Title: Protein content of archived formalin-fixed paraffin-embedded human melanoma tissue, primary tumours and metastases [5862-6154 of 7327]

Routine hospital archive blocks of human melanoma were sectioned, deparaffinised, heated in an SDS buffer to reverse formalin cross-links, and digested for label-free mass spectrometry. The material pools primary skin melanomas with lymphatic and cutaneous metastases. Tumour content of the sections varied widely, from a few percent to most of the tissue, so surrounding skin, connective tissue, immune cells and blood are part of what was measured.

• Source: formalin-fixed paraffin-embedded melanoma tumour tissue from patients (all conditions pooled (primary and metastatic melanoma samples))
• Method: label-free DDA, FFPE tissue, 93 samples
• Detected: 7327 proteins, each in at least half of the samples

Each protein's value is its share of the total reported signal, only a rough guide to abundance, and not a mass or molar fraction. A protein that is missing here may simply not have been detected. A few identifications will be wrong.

KCNJ10 (ATP-sensitive inward rectifier potassium channel 10) [P78508]: 3.5 ppm, found in 78 of 93; MST1 (Hepatocyte growth factor-like protein) [P26927]: 3.5 ppm, found in 92 of 93; ANKRD22 (Ankyrin repeat domain-containing protein 22) [Q5VYY1]: 3.5 ppm, found in 91 of 93; EXOC6 (Exocyst complex component 6) [Q8TAG9]: 3.5 ppm; CMTM7 (CKLF-like MARVEL transmembrane domain-containing protein 7) [Q96FZ5]: 3.5 ppm, found in 92 of 93; BTN3A2 (Butyrophilin subfamily 3 member A2) [P78410]: 3.5 ppm, found in 77 of 93; NEDD4 (E3 ubiquitin-protein ligase NEDD4) [P46934]: 3.5 ppm, found in 92 of 93; KANK3 (KN motif and ankyrin repeat domain-containing protein 3) [Q6NY19]: 3.5 ppm; AAGAB (Alpha- and gamma-adaptin-binding protein p34) [Q6PD74]: 3.5 ppm, found in 92 of 93; RBBP6 (E3 ubiquitin-protein ligase RBBP6) [Q7Z6E9]: 3.5 ppm; PSTPIP1 (Proline-serine-threonine phosphatase-interacting protein 1) [O43586]: 3.5 ppm; MRPL27 (Large ribosomal subunit protein bL27m) [Q9P0M9]: 3.5 ppm; NLRC4 (NLR family CARD domain-containing protein 4) [Q9NPP4]: 3.5 ppm, found in 92 of 93.
SLC44A1 (Choline transporter-like protein 1) [Q8WWI5]: 3.5 ppm, found in 92 of 93; PCID2 (PCI domain-containing protein 2) [Q5JVF3]: 3.5 ppm, found in 92 of 93; COL16A1 (Collagen alpha-1(XVI) chain) [Q07092]: 3.5 ppm, found in 92 of 93; RPAP1 (RNA polymerase II-associated protein 1) [Q9BWH6]: 3.5 ppm, found in 92 of 93; MTFP1 (Mitochondrial fission process protein 1) [Q9UDX5]: 3.5 ppm; IGLV4-69 (Immunoglobulin lambda variable 4-69) [A0A075B6H9]: 3.5 ppm, found in 92 of 93; ATPAF2 (ATP synthase mitochondrial F1 complex assembly factor 2) [Q8N5M1]: 3.5 ppm, found in 92 of 93; ERG28 (Ergosterol biosynthetic protein 28 homolog) [Q9UKR5]: 3.4 ppm, found in 91 of 93; POLR2G (DNA-directed RNA polymerase II subunit RPB7) [P62487]: 3.4 ppm, found in 91 of 93; SEPTIN14 (Septin-14) [Q6ZU15]: 3.4 ppm, found in 92 of 93; HSD17B7 (3-keto-steroid reductase/17-beta-hydroxysteroid dehydrogenase 7) [P56937]: 3.4 ppm, found in 91 of 93; TUT4 (Terminal uridylyltransferase 4) [Q5TAX3]: 3.4 ppm, found in 85 of 93; PPP1R14A (Protein phosphatase 1 regulatory subunit 14A) [Q96A00]: 3.4 ppm, found in 84 of 93.
AP5Z1 (AP-5 complex subunit zeta-1) [O43299]: 3.4 ppm; BLOC1S4 (Biogenesis of lysosome-related organelles complex 1 subunit 4) [Q9NUP1]: 3.4 ppm, found in 89 of 93; BACH1 (Transcription regulator protein BACH1) [O14867]: 3.4 ppm, found in 92 of 93; SH3PXD2A (SH3 and PX domain-containing protein 2A) [Q5TCZ1]: 3.4 ppm, found in 89 of 93; SRCAP (Helicase SRCAP) [Q6ZRS2]: 3.4 ppm; TECPR1 (Tectonin beta-propeller repeat-containing protein 1) [Q7Z6L1]: 3.4 ppm, found in 92 of 93; PKP2 (Plakophilin-2) [Q99959]: 3.4 ppm, found in 92 of 93; VAMP4 (Vesicle-associated membrane protein 4) [O75379]: 3.4 ppm, found in 89 of 93; MAP3K4 (Mitogen-activated protein kinase kinase kinase 4) [Q9Y6R4]: 3.4 ppm; RIN3 (Ras and Rab interactor 3) [Q8TB24]: 3.4 ppm; CALCOCO1 (Calcium-binding and coiled-coil domain-containing protein 1) [Q9P1Z2]: 3.4 ppm, found in 89 of 93; WDR24 (GATOR2 complex protein WDR24) [Q96S15]: 3.4 ppm, found in 91 of 93; ABCB1 (ATP-dependent translocase ABCB1) [P08183]: 3.4 ppm, found in 92 of 93.
HLTF (Helicase-like transcription factor) [Q14527]: 3.4 ppm; AKT1S1 (Proline-rich AKT1 substrate 1) [Q96B36]: 3.4 ppm, found in 91 of 93; NDUFAF5 (Arginine-hydroxylase NDUFAF5, mitochondrial) [Q5TEU4]: 3.4 ppm; MRPL10 (Large ribosomal subunit protein uL10m) [Q7Z7H8]: 3.4 ppm; GPT2 (Alanine aminotransferase 2) [Q8TD30]: 3.4 ppm, found in 90 of 93; DERL2 (Derlin-2) [Q9GZP9]: 3.4 ppm, found in 89 of 93; SYTL2 (Synaptotagmin-like protein 2) [Q9HCH5]: 3.3 ppm, found in 92 of 93; DMAC2 (Distal membrane-arm assembly complex protein 2) [Q9NW81]: 3.3 ppm, found in 70 of 93; EP300 (Histone acetyltransferase p300) [Q09472]: 3.3 ppm; CEP97 (Centrosomal protein of 97 kDa) [Q8IW35]: 3.3 ppm, found in 91 of 93; ENPP4 (Bis(5'-adenosyl)-triphosphatase ENPP4) [Q9Y6X5]: 3.3 ppm; TMEM177 (Transmembrane protein 177) [Q53S58]: 3.3 ppm, found in 87 of 93; QRSL1 (Glutamyl-tRNA(Gln) amidotransferase subunit A, mitochondrial) [Q9H0R6]: 3.3 ppm, found in 81 of 93.
ANAPC1 (Anaphase-promoting complex subunit 1) [Q9H1A4]: 3.3 ppm; GSK3A (Glycogen synthase kinase-3 alpha) [P49840]: 3.3 ppm; MAP4K2 (Mitogen-activated protein kinase kinase kinase kinase 2) [Q12851]: 3.3 ppm; MALT1 (Mucosa-associated lymphoid tissue lymphoma translocation protein 1) [Q9UDY8]: 3.3 ppm; CNOT6L (CCR4-NOT transcription complex subunit 6-like) [Q96LI5]: 3.3 ppm, found in 87 of 93; ZMYM2 (Zinc finger MYM-type protein 2) [Q9UBW7]: 3.3 ppm, found in 89 of 93; ASPM (Abnormal spindle-like microcephaly-associated protein) [Q8IZT6]: 3.3 ppm, found in 85 of 93; C2orf49 (Ashwin) [Q9BVC5]: 3.3 ppm, found in 91 of 93; UBE2H (Ubiquitin-conjugating enzyme E2 H) [P62256]: 3.3 ppm; RFX1 (MHC class II regulatory factor RFX1) [P22670]: 3.3 ppm, found in 90 of 93; NSMCE3 (Non-structural maintenance of chromosomes element 3 homolog) [Q96MG7]: 3.3 ppm, found in 92 of 93; ANLN (Anillin) [Q9NQW6]: 3.3 ppm; ETS1 (Protein C-ets-1) [P14921]: 3.3 ppm, found in 90 of 93.
ZNRD2 (Protein ZNRD2) [O60232]: 3.3 ppm; LRP2 (Low-density lipoprotein receptor-related protein 2) [P98164]: 3.3 ppm, found in 90 of 93; FMO3 (Flavin-containing monooxygenase 3) [P31513]: 3.3 ppm, found in 92 of 93; TRMT1L (tRNA (guanine(27)-N(2))-dimethyltransferase) [Q7Z2T5]: 3.3 ppm, found in 92 of 93; EXOSC1 (Exosome complex component CSL4) [Q9Y3B2]: 3.3 ppm; BAG1 (BAG family molecular chaperone regulator 1) [Q99933]: 3.3 ppm, found in 88 of 93; TGIF2LX (Homeobox protein TGIF2LX) [Q8IUE1]: 3.3 ppm, found in 91 of 93; BRAP (BRCA1-associated protein) [Q7Z569]: 3.3 ppm, found in 89 of 93; SRP19 (Signal recognition particle 19 kDa protein) [P09132]: 3.2 ppm, found in 92 of 93; CD163L1 (Scavenger receptor cysteine-rich type 1 protein M160) [Q9NR16]: 3.2 ppm; MYOC (Myocilin) [Q99972]: 3.2 ppm, found in 87 of 93; TEP1 (Telomerase protein component 1) [Q99973]: 3.2 ppm, found in 92 of 93; MYL3 (Myosin light chain 3) [P08590]: 3.2 ppm, found in 89 of 93.
DHX8 (ATP-dependent RNA helicase DHX8) [Q14562]: 3.2 ppm, found in 92 of 93; MRM3 (rRNA methyltransferase 3, mitochondrial) [Q9HC36]: 3.2 ppm, found in 92 of 93; KEAP1 (Kelch-like ECH-associated protein 1) [Q14145]: 3.2 ppm; ENSEMBL:ENSBTAP00000038253 ((Bos taurus) 63 kDa protein): 3.2 ppm, found in 73 of 93; LLPH (Protein LLP homolog) [Q9BRT6]: 3.2 ppm, found in 91 of 93; WIPF2 (WAS/WASL-interacting protein family member 2) [Q8TF74]: 3.2 ppm, found in 89 of 93; MORF4L2 (Mortality factor 4-like protein 2) [Q15014]: 3.2 ppm; CRYM (Ketimine reductase mu-crystallin) [Q14894]: 3.2 ppm, found in 86 of 93; POLD2 (DNA polymerase delta subunit 2) [P49005]: 3.2 ppm, found in 92 of 93; MT-CYB (Cytochrome b) [P00156]: 3.2 ppm; MRPL35 (Large ribosomal subunit protein bL35m) [Q9NZE8]: 3.2 ppm; LIMD2 (LIM domain-containing protein 2) [Q9BT23]: 3.2 ppm, found in 90 of 93; CEP89 (Centrosomal protein of 89 kDa) [Q96ST8]: 3.2 ppm, found in 84 of 93.
SELENOT (Thioredoxin reductase-like selenoprotein T) [P62341]: 3.2 ppm, found in 88 of 93; HMGCS2 (Hydroxymethylglutaryl-CoA synthase, mitochondrial) [P54868]: 3.2 ppm, found in 91 of 93; MT-ND2 (NADH-ubiquinone oxidoreductase chain 2) [P03891]: 3.2 ppm, found in 92 of 93; RSL24D1 (Probable ribosome biogenesis protein RLP24) [Q9UHA3]: 3.2 ppm, found in 75 of 93; PSTPIP2 (Proline-serine-threonine phosphatase-interacting protein 2) [Q9H939]: 3.2 ppm; RAPGEF2 (Rap guanine nucleotide exchange factor 2) [Q9Y4G8]: 3.2 ppm, found in 72 of 93; BNIP3 (BCL2/adenovirus E1B 19 kDa protein-interacting protein 3) [Q12983]: 3.2 ppm, found in 85 of 93; KBTBD2 (Kelch repeat and BTB domain-containing protein 2) [Q8IY47]: 3.2 ppm; KIRREL1 (Kin of IRRE-like protein 1) [Q96J84]: 3.1 ppm, found in 88 of 93; FAM25G (Protein FAM25G) [B3EWG6]: 3.1 ppm, found in 92 of 93; RNASE4 (Ribonuclease 4) [P34096]: 3.1 ppm; TTYH3 (Protein tweety homolog 3) [Q9C0H2]: 3.1 ppm, found in 91 of 93; TSC1 (Hamartin) [Q92574]: 3.1 ppm, found in 89 of 93.
SLC16A6 (Monocarboxylate transporter 7) [O15403]: 3.1 ppm, found in 81 of 93; SLC4A2 (Anion exchange protein 2) [P04920]: 3.1 ppm, found in 92 of 93; GPC6 (Glypican-6) [Q9Y625]: 3.1 ppm, found in 92 of 93; PCBD2 (Pterin-4-alpha-carbinolamine dehydratase 2) [Q9H0N5]: 3.1 ppm, found in 92 of 93; LCN1 (Lipocalin-1) [P31025]: 3.1 ppm, found in 89 of 93; CCNT1 (Cyclin-T1) [O60563]: 3.1 ppm, found in 88 of 93; ERC2 (ERC protein 2) [O15083]: 3.1 ppm, found in 81 of 93; RNASE1 (Ribonuclease pancreatic) [P07998]: 3.1 ppm, found in 91 of 93; TANGO6 (Transport and Golgi organization protein 6 homolog) [Q9C0B7]: 3.1 ppm, found in 90 of 93; DCTN5 (Dynactin subunit 5) [Q9BTE1]: 3.1 ppm; MED14 (Mediator of RNA polymerase II transcription subunit 14) [O60244]: 3.1 ppm, found in 92 of 93; TMEM50A (Transmembrane protein 50A) [O95807]: 3.1 ppm; GGT7 (Glutathione hydrolase 7) [Q9UJ14]: 3.1 ppm, found in 86 of 93.
WDR19 (WD repeat-containing protein 19) [Q8NEZ3]: 3.1 ppm, found in 90 of 93; RELL1 (RELT-like protein 1) [Q8IUW5]: 3.1 ppm; PRCC (Proline-rich protein PRCC) [Q92733]: 3.1 ppm, found in 90 of 93; NFYB (Nuclear transcription factor Y subunit beta) [P25208]: 3.1 ppm, found in 92 of 93; RCOR2 (REST corepressor 2) [Q8IZ40]: 3.1 ppm, found in 89 of 93; WTAP (Pre-mRNA-splicing regulator WTAP) [Q15007]: 3.1 ppm; ACSS3 (Acyl-CoA synthetase short-chain family member 3, mitochondrial) [Q9H6R3]: 3.1 ppm, found in 91 of 93; MRPS21 (Small ribosomal subunit protein bS21m) [P82921]: 3.1 ppm, found in 92 of 93; WDR45 (WD repeat domain phosphoinositide-interacting protein 4) [Q9Y484]: 3.1 ppm, found in 91 of 93; RASSF5 (Ras association domain-containing protein 5) [Q8WWW0]: 3.1 ppm, found in 92 of 93; HMCES (Abasic site processing protein HMCES) [Q96FZ2]: 3 ppm, found in 83 of 93; LEO1 (RNA polymerase-associated protein LEO1) [Q8WVC0]: 3 ppm, found in 89 of 93; OSBP2 (Oxysterol-binding protein 2) [Q969R2]: 3 ppm, found in 85 of 93.
PI3 (Elafin) [P19957]: 3 ppm; HOMER1 (Homer protein homolog 1) [Q86YM7]: 3 ppm, found in 87 of 93; INTS2 (Integrator complex subunit 2) [Q9H0H0]: 3 ppm, found in 91 of 93; UGT2B7 (UDP-glucuronosyltransferase 2B7) [P16662]: 3 ppm, found in 92 of 93; TMEM161A (Transmembrane protein 161A) [Q9NX61]: 3 ppm; CHCHD1 (Small ribosomal subunit protein mS37) [Q96BP2]: 3 ppm, found in 89 of 93; PF4 (Platelet factor 4) [P02776]: 3 ppm, found in 91 of 93; DUSP12 (Dual specificity protein phosphatase 12) [Q9UNI6]: 3 ppm, found in 91 of 93; NEU2 (Sialidase-2) [Q9Y3R4]: 3 ppm, found in 92 of 93; RUNX1 (Runt-related transcription factor 1) [Q01196]: 3 ppm, found in 88 of 93; COPZ2 (Coatomer subunit zeta-2) [Q9P299]: 3 ppm, found in 86 of 93; FAM20B (Glycosaminoglycan xylosylkinase) [O75063]: 3 ppm, found in 90 of 93; ZMYM3 (Zinc finger MYM-type protein 3) [Q14202]: 3 ppm, found in 83 of 93.
CCL19 (C-C motif chemokine 19) [Q99731]: 3 ppm, found in 78 of 93; MIER1 (Mesoderm induction early response protein 1) [Q8N108]: 3 ppm; SPPL2A (Signal peptide peptidase-like 2A) [Q8TCT8]: 3 ppm; AMPD1 (AMP deaminase 1) [P23109]: 3 ppm, found in 83 of 93; UQCC1 (Ubiquinol-cytochrome c reductase complex assembly factor 1) [Q9NVA1]: 3 ppm, found in 90 of 93; EXOC3L4 (Exocyst complex component 3-like protein 4) [Q17RC7]: 3 ppm, found in 87 of 93; TRMT61A (tRNA (adenine(58)-N(1))-methyltransferase catalytic subunit TRMT61A) [Q96FX7]: 3 ppm; SFXN2 (Sideroflexin-2) [Q96NB2]: 3 ppm, found in 91 of 93; DHX37 (Probable ATP-dependent RNA helicase DHX37) [Q8IY37]: 3 ppm, found in 91 of 93; CRACR2A (EF-hand calcium-binding domain-containing protein 4B) [Q9BSW2]: 3 ppm, found in 91 of 93; PRKD1 (Serine/threonine-protein kinase D1) [Q15139]: 3 ppm, found in 90 of 93; H3-4 (Histone H3.1t) [Q16695]: 3 ppm, found in 92 of 93; PRSS8 (Prostasin) [Q16651]: 3 ppm, found in 92 of 93.
STAU2 (Double-stranded RNA-binding protein Staufen homolog 2) [Q9NUL3]: 3 ppm, found in 89 of 93; IRF6 (Interferon regulatory factor 6) [O14896]: 3 ppm, found in 92 of 93; GRPEL2 (GrpE protein homolog 2, mitochondrial) [Q8TAA5]: 3 ppm, found in 87 of 93; PHF3 (PHD finger protein 3) [Q92576]: 3 ppm, found in 91 of 93; FAM177A1 (Protein FAM177A1) [Q8N128]: 3 ppm, found in 91 of 93; MINDY3 (Ubiquitin carboxyl-terminal hydrolase MINDY-3) [Q9H8M7]: 3 ppm, found in 91 of 93; PTPN2 (Tyrosine-protein phosphatase non-receptor type 2) [P17706]: 3 ppm, found in 92 of 93; MAU2 (MAU2 chromatid cohesion factor homolog) [Q9Y6X3]: 3 ppm; RPP40 (Ribonuclease P protein subunit p40) [O75818]: 3 ppm, found in 87 of 93; USP19 (Ubiquitin carboxyl-terminal hydrolase 19) [O94966]: 3 ppm; USP13 (Ubiquitin carboxyl-terminal hydrolase 13) [Q92995]: 3 ppm, found in 91 of 93; MADD (MAP kinase-activating death domain protein) [Q8WXG6]: 3 ppm; TMTC3 (Protein O-mannosyl-transferase TMTC3) [Q6ZXV5]: 2.9 ppm, found in 91 of 93.
NF2 (Merlin) [P35240]: 2.9 ppm; CD180 (CD180 antigen) [Q99467]: 2.9 ppm, found in 86 of 93; CD79B (B-cell antigen receptor complex-associated protein beta chain) [P40259]: 2.9 ppm, found in 91 of 93; EPG5 (Ectopic P granules protein 5 homolog) [Q9HCE0]: 2.9 ppm, found in 80 of 93; LMO7 (LIM domain only protein 7) [Q8WWI1]: 2.9 ppm, found in 87 of 93; GKAP1 (G kinase-anchoring protein 1) [Q5VSY0]: 2.9 ppm, found in 90 of 93; FBP2 (Fructose-1,6-bisphosphatase isozyme 2) [O00757]: 2.9 ppm, found in 85 of 93; SLC7A1 (High affinity cationic amino acid transporter 1) [P30825]: 2.9 ppm, found in 91 of 93; EP400 (E1A-binding protein p400) [Q96L91]: 2.9 ppm, found in 91 of 93; MAGEB2 (Melanoma-associated antigen B2) [O15479]: 2.9 ppm, found in 90 of 93; SRGAP1 (SLIT-ROBO Rho GTPase-activating protein 1) [Q7Z6B7]: 2.9 ppm; PIK3CG (Phosphatidylinositol 4,5-bisphosphate 3-kinase catalytic subunit gamma isoform) [P48736]: 2.9 ppm, found in 81 of 93; DDX50 (ATP-dependent RNA helicase DDX50) [Q9BQ39]: 2.9 ppm.
ASNS (Asparagine synthetase [glutamine-hydrolyzing]) [P08243]: 2.9 ppm, found in 91 of 93; SEC14L2 (SEC14-like protein 2) [O76054]: 2.9 ppm, found in 90 of 93; KLK5 (Kallikrein-5) [Q9Y337]: 2.9 ppm, found in 91 of 93; RB1CC1 (RB1-inducible coiled-coil protein 1) [Q8TDY2]: 2.9 ppm, found in 91 of 93; MAP3K7 (Mitogen-activated protein kinase kinase kinase 7) [O43318]: 2.9 ppm, found in 90 of 93; PRAM1 (PML-RARA-regulated adapter molecule 1) [Q96QH2]: 2.9 ppm, found in 91 of 93; IQCD (Dynein regulatory complex protein 10) [Q96DY2]: 2.9 ppm, found in 87 of 93; DNMT3A (DNA (cytosine-5)-methyltransferase 3A) [Q9Y6K1]: 2.9 ppm, found in 89 of 93; SMYD3 (Histone-lysine N-methyltransferase SMYD3) [Q9H7B4]: 2.9 ppm; CYB561D2 (Transmembrane reductase CYB561D2) [O14569]: 2.9 ppm, found in 88 of 93; BOD1L1 (Biorientation of chromosomes in cell division protein 1-like 1) [Q8NFC6]: 2.9 ppm; LRRC1 (Leucine-rich repeat-containing protein 1) [Q9BTT6]: 2.9 ppm, found in 88 of 93; KIAA1191 (Putative monooxygenase p33MONOX) [Q96A73]: 2.8 ppm.
TMUB1 (Transmembrane and ubiquitin-like domain-containing protein 1) [Q9BVT8]: 2.8 ppm, found in 85 of 93; SMIM12 (Small integral membrane protein 12) [Q96EX1]: 2.8 ppm, found in 91 of 93; NOL12 (Nucleolar protein 12) [Q9UGY1]: 2.8 ppm, found in 81 of 93; SCAF1 (Splicing factor, arginine/serine-rich 19) [Q9H7N4]: 2.8 ppm; ETFRF1 (Electron transfer flavoprotein regulatory factor 1) [Q6IPR1]: 2.8 ppm, found in 88 of 93; IFI44L (Interferon-induced protein 44-like) [Q53G44]: 2.8 ppm, found in 84 of 93; DCTPP1 (dCTP pyrophosphatase 1) [Q9H773]: 2.8 ppm, found in 92 of 93; CHML (Rab proteins geranylgeranyltransferase component A 2) [P26374]: 2.8 ppm, found in 86 of 93; F8A1 (40-kDa huntingtin-associated protein) [P23610]: 2.8 ppm, found in 88 of 93; ULK3 (Serine/threonine-protein kinase ULK3) [Q6PHR2]: 2.8 ppm, found in 90 of 93; ARL15 (ADP-ribosylation factor-like protein 15) [Q9NXU5]: 2.8 ppm; BLNK (B-cell linker protein) [Q8WV28]: 2.8 ppm, found in 92 of 93; IGLV2-14 (Immunoglobulin lambda variable 2-14) [P01704]: 2.8 ppm, found in 92 of 93.
IFT122 (Intraflagellar transport protein 122 homolog) [Q9HBG6]: 2.8 ppm, found in 91 of 93; GDPD1 (Lysophospholipase D GDPD1) [Q8N9F7]: 2.8 ppm, found in 91 of 93; SLC29A3 (Equilibrative nucleoside transporter 3) [Q9BZD2]: 2.8 ppm, found in 85 of 93; RSBN1 (Lysine-specific demethylase 9) [Q5VWQ0]: 2.8 ppm, found in 92 of 93; KANK1 (KN motif and ankyrin repeat domain-containing protein 1) [Q14678]: 2.8 ppm, found in 88 of 93; SPRR1A (Cornifin-A) [P35321]: 2.8 ppm, found in 90 of 93; LILRA3 (Leukocyte immunoglobulin-like receptor subfamily A member 3) [Q8N6C8]: 2.8 ppm, found in 86 of 93; KIF15 (Kinesin-like protein KIF15) [Q9NS87]: 2.8 ppm, found in 56 of 93; OCIAD2 (OCIA domain-containing protein 2) [Q56VL3]: 2.8 ppm, found in 92 of 93; AKAP8L (A-kinase anchor protein 8-like) [Q9ULX6]: 2.8 ppm; NADK (NAD kinase) [O95544]: 2.8 ppm; ABAT (4-aminobutyrate aminotransferase, mitochondrial) [P80404]: 2.8 ppm, found in 90 of 93; PRKD3 (Serine/threonine-protein kinase D3) [O94806]: 2.8 ppm.
BCHE (Cholinesterase) [P06276]: 2.8 ppm, found in 91 of 93; ZEB2 (Zinc finger E-box-binding homeobox 2) [O60315]: 2.8 ppm, found in 91 of 93; PFKFB4 (6-phosphofructo-2-kinase/fructose-2,6-bisphosphatase 4) [Q16877]: 2.8 ppm, found in 90 of 93; ELP6 (Elongator complex protein 6) [Q0PNE2]: 2.8 ppm, found in 89 of 93; PLSCR4 (Phospholipid scramblase 4) [Q9NRQ2]: 2.8 ppm, found in 91 of 93; SUMO2 (Small ubiquitin-related modifier 2) [P61956]: 2.8 ppm, found in 90 of 93; KHK (Ketohexokinase) [P50053]: 2.8 ppm, found in 90 of 93; STARD10 (START domain-containing protein 10) [Q9Y365]: 2.8 ppm; RGS19 (Regulator of G-protein signaling 19) [P49795]: 2.8 ppm; TUSC3 (Dolichyl-diphosphooligosaccharide--protein glycosyltransferase subunit TUSC3) [Q13454]: 2.7 ppm, found in 90 of 93; LUC7L (Putative RNA-binding protein Luc7-like 1) [Q9NQ29]: 2.7 ppm; LARP4 (La-related protein 4) [Q71RC2]: 2.7 ppm, found in 82 of 93; PFKFB3 (6-phosphofructo-2-kinase/fructose-2,6-bisphosphatase 3) [Q16875]: 2.7 ppm, found in 92 of 93.
BBS1 (BBSome complex member BBS1) [Q8NFJ9]: 2.7 ppm, found in 71 of 93; PCTP (Phosphatidylcholine transfer protein) [Q9UKL6]: 2.7 ppm; PIP4K2B (Phosphatidylinositol 5-phosphate 4-kinase type-2 beta) [P78356]: 2.7 ppm, found in 90 of 93; ZNF787 (Zinc finger protein 787) [Q6DD87]: 2.7 ppm, found in 82 of 93; MAP3K21 (Mitogen-activated protein kinase kinase kinase 21) [Q5TCX8]: 2.7 ppm, found in 60 of 93; CORO2A (Coronin-2A) [Q92828]: 2.7 ppm, found in 68 of 93; MAGOHB (Protein mago nashi homolog 2) [Q96A72]: 2.7 ppm; MTSS1 (Protein MTSS 1) [O43312]: 2.7 ppm, found in 91 of 93; FGGY (FGGY carbohydrate kinase domain-containing protein) [Q96C11]: 2.7 ppm, found in 88 of 93; SLC9A1 (Sodium/hydrogen exchanger 1) [P19634]: 2.7 ppm, found in 92 of 93; CENPB (Major centromere autoantigen B) [P07199]: 2.7 ppm, found in 92 of 93; BRAF (Serine/threonine-protein kinase B-raf) [P15056]: 2.7 ppm; NDUFA1 (NADH dehydrogenase [ubiquinone] 1 alpha subcomplex subunit 1) [O15239]: 2.7 ppm, found in 86 of 93.
PLA2G4F (Cytosolic phospholipase A2 zeta) [Q68DD2]: 2.7 ppm, found in 89 of 93; SAA1 (Serum amyloid A-1 protein) [P0DJI8]: 2.7 ppm, found in 71 of 93; VPS13D (Intermembrane lipid transfer protein VPS13D) [Q5THJ4]: 2.7 ppm, found in 91 of 93; GUF1 (Translation factor GUF1, mitochondrial) [Q8N442]: 2.7 ppm, found in 91 of 93; SOS1 (Son of sevenless homolog 1) [Q07889]: 2.7 ppm, found in 85 of 93; SETDB1 (Histone-lysine N-methyltransferase SETDB1) [Q15047]: 2.7 ppm, found in 92 of 93; BAZ2A (Bromodomain adjacent to zinc finger domain protein 2A) [Q9UIF9]: 2.7 ppm, found in 88 of 93; CFDP1 (Craniofacial development protein 1) [Q9UEE9]: 2.7 ppm; RAPH1 (Ras-associated and pleckstrin homology domains-containing protein 1) [Q70E73]: 2.7 ppm, found in 91 of 93; DOCK6 (Dedicator of cytokinesis protein 6) [Q96HP0]: 2.7 ppm, found in 89 of 93; C3orf38 (Uncharacterized protein C3orf38) [Q5JPI3]: 2.7 ppm, found in 89 of 93; NUDT9 (ADP-ribose pyrophosphatase, mitochondrial) [Q9BW91]: 2.7 ppm, found in 92 of 93; NUDT18 (8-oxo-dGDP phosphatase NUDT18) [Q6ZVK8]: 2.6 ppm, found in 85 of 93.
RIT1 (GTP-binding protein Rit1) [Q92963]: 2.6 ppm, found in 86 of 93; S100A7A (Protein S100-A7A) [Q86SG5]: 2.6 ppm, found in 86 of 93; LRRK2 (Leucine-rich repeat serine/threonine-protein kinase 2) [Q5S007]: 2.6 ppm, found in 85 of 93; RNF126 (E3 ubiquitin-protein ligase RNF126) [Q9BV68]: 2.6 ppm; CDKAL1 (Threonylcarbamoyladenosine tRNA methylthiotransferase) [Q5VV42]: 2.6 ppm, found in 91 of 93; CHPT1 (Cholinephosphotransferase 1) [Q8WUD6]: 2.6 ppm, found in 91 of 93; CDAN1 (Codanin-1) [Q8IWY9]: 2.6 ppm, found in 83 of 93; GDAP2 (Ganglioside-induced differentiation-associated protein 2) [Q9NXN4]: 2.6 ppm, found in 92 of 93; SMAD2 (Mothers against decapentaplegic homolog 2) [Q15796]: 2.6 ppm, found in 87 of 93; HS2ST1 (Heparan sulfate 2-O-sulfotransferase 1) [Q7LGA3]: 2.6 ppm, found in 91 of 93; AGFG2 (Arf-GAP domain and FG repeat-containing protein 2) [O95081]: 2.6 ppm, found in 87 of 93; COA6 (Cytochrome c oxidase assembly factor 6 homolog) [Q5JTJ3]: 2.6 ppm, found in 91 of 93; ATXN2 (Ataxin-2) [Q99700]: 2.6 ppm, found in 91 of 93.
CDK2AP1 (Cyclin-dependent kinase 2-associated protein 1) [O14519]: 2.6 ppm; TTI2 (TELO2-interacting protein 2) [Q6NXR4]: 2.6 ppm; CLP1 (Polyribonucleotide 5'-hydroxyl-kinase Clp1) [Q92989]: 2.6 ppm, found in 90 of 93; KLC3 (Kinesin light chain 3) [Q6P597]: 2.6 ppm; GNL3L (Guanine nucleotide-binding protein-like 3-like protein) [Q9NVN8]: 2.6 ppm, found in 90 of 93; SLURP2 (Secreted Ly-6/uPAR domain-containing protein 2) [P0DP57]: 2.6 ppm, found in 90 of 93; TAF4 (Transcription initiation factor TFIID subunit 4) [O00268]: 2.6 ppm, found in 89 of 93; DENND3 (DENN domain-containing protein 3) [A2RUS2]: 2.6 ppm, found in 89 of 93; HPS3 (BLOC-2 complex member HPS3) [Q969F9]: 2.6 ppm; SCAPER (S phase cyclin A-associated protein in the endoplasmic reticulum) [Q9BY12]: 2.6 ppm, found in 85 of 93; HERC5 (E3 ISG15--protein ligase HERC5) [Q9UII4]: 2.6 ppm, found in 72 of 93; SATB2 (DNA-binding protein SATB2) [Q9UPW6]: 2.6 ppm, found in 88 of 93; PMM1 (Phosphomannomutase 1) [Q92871]: 2.5 ppm, found in 87 of 93.
TNNC2 (Troponin C, skeletal muscle) [P02585]: 2.5 ppm, found in 90 of 93; ABL2 (Tyrosine-protein kinase ABL2) [P42684]: 2.5 ppm, found in 91 of 93; CYSTM1 (Cysteine-rich and transmembrane domain-containing protein 1) [Q9H1C7]: 2.5 ppm, found in 90 of 93; SLC66A2 (Solute carrier family 66 member 2) [Q8N2U9]: 2.5 ppm; FBLL1 (RNA 2'-O-methyltransferase FBLL1) [A6NHQ2]: 2.5 ppm, found in 92 of 93; DAP (Death-associated protein 1) [P51397]: 2.5 ppm, found in 91 of 93; ST3GAL6 (Type 2 lactosamine alpha-2,3-sialyltransferase) [Q9Y274]: 2.5 ppm, found in 87 of 93.